== Homo sapiens SHROOM1 (Protein Shroom1) ==

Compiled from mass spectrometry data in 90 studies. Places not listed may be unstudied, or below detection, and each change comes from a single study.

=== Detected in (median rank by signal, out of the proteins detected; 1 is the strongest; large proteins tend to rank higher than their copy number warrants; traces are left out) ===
• hair shaft — #280 of 440 (1 study)
• HCCLM3 cells — #2200 of 5800 (1 study)
• A431 cells — #2800 of 8000 (2 studies, 640 to 4900)
• liver spheroids — #2500 of 5900 (1 study)
• KURAMOCHI cells — #2400 of 5100 (1 study)
• hepatocytes — #2500 of 5100 (1 study)
• hepatocyte spheroids — #2100 of 3700 (1 study)
• JHOC-5 cells — #2500 of 5100 (1 study)
• sperm — #3000 of 6800 (2 studies, 1400 to 4700)
• CaOV3 cells — #2600 of 5000 (1 study)
• NIH:OVCAR-3 cells — #2700 of 4900 (1 study)
• IGROV1 cells — #2800 of 5200 (1 study)
• OVSAHO cells — #2800 of 5000 (1 study)
• SK-OV-3 cells — #2800 of 4900 (2 studies, 2300 to 3200)
• HEK293 cells — #3600 of 7700 (5 studies, 340 to 5300)
• K562 cells — #3600 of 7500 (3 studies, 3100 to 5800)
• ES-2 cells — #3000 of 4800 (1 study)
• SK-MEL-28 cells — #4600 of 11000 (1 study)
• liver — #3200 of 5000 (2 studies, 3100 to 3300)
• SK-MEL-2 cells — #4100 of 8000 (1 study)
• VL-17A cells — #3500 of 6100 (1 study)
• BLM cells — #4000 of 7700 (1 study)
• NCI-H1975 cells — #4100 of 7900 (1 study)
• cancer cell lines — #4000 of 7300 (1 study)
• Huh7 cells — #5200 of 11000 (1 study)
• RKO cells — #4100 of 7000 (3 studies, 3600 to 4700)
• A2780 cells — #3900 of 6100 (2 studies, 2800 to 4900)
• HT-29 cells — #4700 of 9100 (3 studies, 4600 to 5900)
• intestinal epithelial cell monolayers — #3700 of 5500 (1 study)
• PC-3 cells — #4300 of 7000 (2 studies, 4000 to 4700)
• HEK293T cells — #4200 of 6300 (3 studies, 1900 to 5800)
• LPS141 cells — #4800 of 8200 (1 study)
• LS180 cells — #5500 of 11000 (1 study)
• Ishikawa cells — #4400 of 6800 (1 study)
• 1321N1 cells — #5600 of 11000 (1 study)
• jejunal enteroids — #4500 of 6700 (1 study)
• NCI-H929 cells — #5000 of 8500 (1 study)
• HCT116 cells — #5700 of 11000 (1 study)
• breast tumor — #4600 of 6700 (1 study)
• Huh7 cells (Homo sapiens with MERS coronavirus) — #4600 of 6900 (1 study)
• RC-K8 cells — #4900 of 7800 (1 study)
• SW620 cells — #4700 of 6800 (1 study)
• LS1034 cells — #5100 of 7900 (1 study)
• cultured breast cell line — #4800 of 6900 (1 study)
• U2OS cells — #5100 of 7600 (3 studies, 4900 to 6600)
• MD55A3 cells — #5200 of 7700 (1 study)
• HMC3 cells — #5500 of 8200 (1 study)
• LNCaP cells — #5700 of 8800 (1 study)
• SW480 cells — #5500 of 8000 (2 studies, 4600 to 6400)
• SNU-C5 cells — #5500 of 8000 (1 study)
• SNU-C5 cells (Homo sapiens with Escherichia coli) — #5900 of 9100 (1 study)
• MDA-MB-468 cells — #6800 of 11000 (1 study)
• NCI-H660 cells — #6500 of 9500 (1 study)

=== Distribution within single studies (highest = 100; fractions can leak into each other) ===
• HCC1569 cells 100, HCC70 cells 83, HCC1937 cells 74, HCC1954 cells 73, down to SK-BR-3 cells 31
• HCC1419 cells 100, MDA-MB-157 cells 99, HCC38 cells 85, CAL-51 cells 60, down to T47D cells 43
• HCC1937 cells 100, MDA-MB-231 cells 90, MDA-MB-468 cells 81, SUM185PE cells 78, down to HCC2157 cells 41
• hepatocytes 100, liver sinusoidal endothelial cells 6
• LC4-1 cells 100, TANOUE cells 77, NALM-16 cells 71, MHH-CALL-2 cells 58, down to CCRF-CEM cells 8
• K562 cells 100, SK-MEL-2 cells 86, BLM cells 84, NCI-H1975 cells 83, down to NCI-H2030 cells 22

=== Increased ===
• human A549-ACE2 cells; SARS-CoV-2 infection (24 h) vs uninfected: 1.3-fold (n=2)
• human Caco-2 cells; TNFa-mix vs untreated: 1.8-fold (n=6)
• human HEK293 Flp-In T-REx cells with tetracycline-induced KRAS-APEX2 fusion; KRAS G12D vs wild-type KRAS expression: 1.5-fold (n=3)
• human HEK293 Flp-In T-REx cells with tetracycline-induced KRAS-APEX2 fusion; KRAS G13D vs wild-type KRAS expression: 1.6-fold (n=3)
• human HEK293 cells; ATP5F1B knockout vs wild type: quantified only in ATP5F1B KO (n=3)
• human HEK293T cells; chronic heat stress 39 °C for 4 days vs 37 °C, wild type: 1.5-fold (n=3)
• human HEK293T cells; chronic heat stress 39 °C for 4 days vs 37 °C, Hsp90α knockout: 2.2-fold (n=3)
• human HEK293T cells; chronic heat stress 39 °C for 4 days vs 37 °C, Hsp90β knockout: 1.7-fold (n=3)
• human HFFF-TERT fibroblasts; MG132 (from 2 h after infection) vs no MG132, in vaccinia virus infection at 12 h: 1.5-fold (n=3)
• human K029A melanoma cells; chronic BRAF-inhibitor resistant vs parental, both DMSO-treated: 15-fold (n=3)
• liver tissue from patients with hepatocellular carcinoma; hepatocellular carcinoma tumor vs adjacent non-tumor tissue: 1.8-fold (n=124)
• human OVCAR-8 ovarian cancer cells; ATG9A knockout vs sgGAL4 control: 1.5-fold (n=3)
• human PaTu-8902 pancreatic cancer cells; 5 uM brequinar (24 h) vs DMSO: 1.3-fold (n=3)
• patient-derived organoids from metastatic prostate cancer (line B110L); olaparib plus abiraterone vs olaparib alone (24 h): 3-fold (n=2)
• human SKOV3-IP1 ovarian cancer cells; 500 nM decitabine vs untreated: 2.1-fold (n=3)
• human VCaP prostate cancer cells after 2 days in hormone-deprived medium; 1 nM R1881 for 28 h vs DMSO: 1.6-fold (n=3)

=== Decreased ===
• human A375 melanoma cells; CR-1-31-B (10 nM, 36 h) vs DMSO: 1.7-fold (n=4)
• BRAF-inhibitor-resistant human A375R melanoma cells selected with PLX4032 vs human A375 melanoma cells; BRAF-inhibitor-resistant A375R vs parental A375, both DMSO-treated: quantified only in A375 DMSO (n=4)
• human ASC/TERT1 adipose-derived mesenchymal stem cells carrying an empty vector; osteogenic induction for 14 days vs growth medium (day 0), mock control cells: 2.5-fold (n=3)
• human ASC/TERT1 adipose-derived mesenchymal stem cells carrying a control shRNA vector; osteogenic induction for 14 days vs growth medium (day 0), control shRNA cells: 1.8-fold (n=3)
• cultured human cells; covalent PIN1 inhibitor CL41 vs DMSO: 1.4-fold (n=2)
• human HEK293T cells; FOXRED1 knockout vs wild type: 2.2-fold (n=3)
• human HEK293T cells; NDUFB10 knockout vs wild type: quantified only in wild type (n=3)
• human HMC3 microglial cells; narciclasine (24 h) vs DMSO: 1.7-fold (n=3)
• human HMC3 microglial cells; Torin2 (24 h) vs DMSO: 1.8-fold (n=3)
• proliferative early-passage human IMR90 lung fibroblasts; Inflachromene (5 days) vs untreated: 2.7-fold (n=3)
• human LNCaP cells; compound T (48 h) vs DMSO: 1.8-fold (n=3)
• early-stage non-small cell lung cancer tumours; squamous cell carcinoma vs adenocarcinoma: 1.3-fold (n=32)
• early-stage non-small cell lung cancer tumours; large cell neuroendocrine carcinoma vs adenocarcinoma: 1.3-fold (n=10)
• human MDA-MB-231 breast cancer cells; WEHI-092 (10 µM, 24 h) vs DMSO: 1.5-fold (n=5)
• human MDA-MB-231 breast cancer cells; WEHI-092 (10 µM, 24 h) vs DMSO: 2.1-fold (n=4)
• human MDA-MB-231 breast cancer cells; WEHI-092 (6 h) vs DMSO: 1.7-fold (n=5)
• human MDA-MB-231 breast cancer cells; WEHI-092 (24 h) vs DMSO: 1.5-fold (n=5)
• human MM.1S multiple myeloma cells; E14 (1 µM, 18 h) vs DMSO: 2.4-fold (n=4)
• human NCI-H1944 lung adenocarcinoma cells; IFN-γ (48 h) vs no IFN-γ, both with PTP4A1 siRNA: 1.3-fold (n=3)
• human PANC-1 pancreatic cancer cells; PRLX-93936 (500 nM, 10 h) vs DMSO: 1.8-fold (n=3)
• human PANC-1 pancreatic cancer cells; RMC-7977 (168 h) vs DMSO: 1.5-fold (n=3)
• human PC3 cells; compound T (48 h) vs DMSO: 1.6-fold (n=3)
• in vitro differentiated human SGBS adipocytes; 10 µM TBBPS vs DMSO (4 days): 1.9-fold (n=4)
• in vitro differentiated human SGBS adipocytes; 10 µM TBBPA vs DMSO (8 days): 3.2-fold (n=4)
• in vitro differentiated human SGBS adipocytes; 10 µM TBBPS vs DMSO (8 days): 2.1-fold (n=4)
• in vitro differentiated human SGBS adipocytes; 10 µM TCBPA vs DMSO (8 days): 3.1-fold (n=4)
• human SH-SY5Y neuroblastoma cells; differentiation for 10 days vs undifferentiated, wild type: 4.9-fold (n=3)
• human UM-Chor1 chordoma cells expressing Cas9; TBXT-inhibiting DARPin D4 vs control DARPin E3_5, both with non-targeting sgRNA: 1.6-fold (n=3)
• human UM-Chor1 chordoma cells expressing Cas9; TBXT-inhibiting DARPin D4 vs control DARPin E3_5, both with IGFBP3 knockout: quantified only in IGFBP3 KO (n=3)

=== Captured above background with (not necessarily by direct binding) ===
• anti-FLAG pull-downs from human 293GP cells; FLAG-RSK3 pull-down vs empty FLAG vector pull-down: quantified only in FLAG-RSK3 (n=3)
• streptavidin pull-downs from human HEK293T cells transiently expressing BirA* fusion proteins; BirA*-PHF21A pull-down vs BirA*-NLS: quantified only in PHF21A bait (n=3)
• anti-GFP pull-downs from human HEK293T cells transiently expressing GFP-fusion proteins; GFP-TRIB2 pull-down vs GFP alone: quantified only in TRIB2 (n=3)
• APEX2 proximity-labelling streptavidin pull-downs from human U2OS Flp-In T-REx cells expressing mitochondria-anchored FRB-FIS1; APEX2-ULK1 wild type vs APEX2 alone, both tethered to mitochondria: quantified only in ULK1 wild-type (n=3)

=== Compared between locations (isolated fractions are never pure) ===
• Homo sapiens; KURAMOCHI vs OVSAHO cells: 1.6-fold higher (n=6)
• Homo sapiens; liver sinusoidal endothelial cells vs hepatocytes: 13-fold lower (n=3)
• Homo sapiens; PC3 vs 22RV1 cells, both vehicle controls in full medium: 2.4-fold lower (n=2)

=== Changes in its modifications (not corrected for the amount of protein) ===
• S12 phosphorylation (Q2M3G4): human HaCaT cells; 10% serum (10 min) vs untreated: 13-fold lower (n=4)
• S133 phosphorylation (Q2M3G4): human OVCAR5 ovarian cancer cells; cisplatin for 24 h vs untreated, V5-CT45 cells: 2.4-fold lower (n=4)
• S133 phosphorylation (Q2M3G4): differentiated human SGBS adipocytes at day 12; 2 µM rosiglitazone vs solvent control: quantified only in rosiglitazone (n=4)
• S188 phosphorylation (Q2M3G4): human cardiac myocytes (HCM) in culture; 10% serum (10 min) vs untreated: 2-fold higher (n=4)
• S188 phosphorylation (Q2M3G4): human DLD-1 cells; 10% serum (10 min) vs untreated: 2.4-fold higher (n=4)
• S188 phosphorylation (Q2M3G4): human HepG2 cells; 10% serum (10 min) vs untreated: 1.8-fold higher (n=4)
• S188 phosphorylation (Q2M3G4): human ML-1 cells; 10% serum (10 min) vs untreated: 2.2-fold higher (n=4)
• S188 phosphorylation (Q2M3G4): human retinal pigment epithelial cells; okadaic acid vs untreated: 1.9-fold higher (n=3)
• S188 phosphorylation (Q2M3G4): human RPE-1 retinal pigment epithelial cells; DYRK1A(WT)-SFB overexpression vs parental: 1.5-fold lower (n=4)
• S188 phosphorylation (Q2M3G4): human RPE-1 retinal pigment epithelial cells; kinase-dead DYRK1A(K188R)-SFB vs wild-type DYRK1A-SFB overexpression: 1.6-fold higher (n=4)
• S188 phosphorylation (Q2M3G4): differentiated human SGBS adipocytes at day 12; 2 µM rosiglitazone vs solvent control: 2.1-fold higher (n=4)
• S224 phosphorylation (Q2M3G4): human NCI-H358 lung cancer cells; MRTX1257 (24 h) vs DMSO: 1.7-fold lower (n=4)
• S224 phosphorylation (Q2M3G4): human HepG2 cells; 10% serum (10 min) vs untreated: 1.9-fold higher (n=4)
• S224 phosphorylation (Q2M3G4): human OVCAR5 ovarian cancer cells; cisplatin for 24 h vs untreated, V5 control cells: 2.4-fold lower (n=4)
• S224 phosphorylation (Q2M3G4): human OVCAR5 ovarian cancer cells; cisplatin for 24 h vs untreated, V5-CT45 cells: 2.3-fold lower (n=4)
• S224 phosphorylation (Q2M3G4): human SW-480 colorectal adenocarcinoma cells; LB-100 (4 µM, 12 h) vs untreated: 1.9-fold higher (n=4)
• S302 phosphorylation (Q2M3G4): human DLD-1 cells; 10% serum (10 min) vs untreated: 22-fold higher (n=4)
• S308 phosphorylation (Q2M3G4): human DLD-1 cells; 10% serum (10 min) vs untreated: 1.6-fold higher (n=4)
• S308 phosphorylation (Q2M3G4): human OVCAR-8 ovarian cancer cells; brigatinib (2.5 µM, 24 h) vs untreated: 1.8-fold lower (n=3)
• S308 phosphorylation (Q2M3G4): human PANC-1 pancreatic carcinoma cells; vvDD-IL2 vaccinia virus infection vs mock: 1.4-fold lower (n=4)
• S735 phosphorylation (Q2M3G4): human DLD-1 cells; 10% serum (10 min) vs untreated: 30-fold higher (n=4)
• T103 phosphorylation (Q2M3G4): human cardiac myocytes (HCM) in culture; 10% serum (10 min) vs untreated: 5.9-fold higher (n=4)
• T103 phosphorylation (Q2M3G4): human DLD-1 cells; 10% serum (10 min) vs untreated: 3.1-fold higher (n=4)
• T103 phosphorylation (Q2M3G4): human HepG2 cells; 10% serum (10 min) vs untreated: 2.6-fold higher (n=4)
• T103 phosphorylation (Q2M3G4): human ML-1 cells; 10% serum (10 min) vs untreated: 10-fold higher (n=4)
• T103 phosphorylation (Q2M3G4): human WM239a melanoma cells stably expressing BRAF V600E; trametinib (1 µM, 2 h) vs DMSO: 2.7-fold lower (n=4)
• T81 phosphorylation (Q2M3G4): human DLD-1 cells; 10% serum (10 min) vs untreated: 58-fold higher (n=4)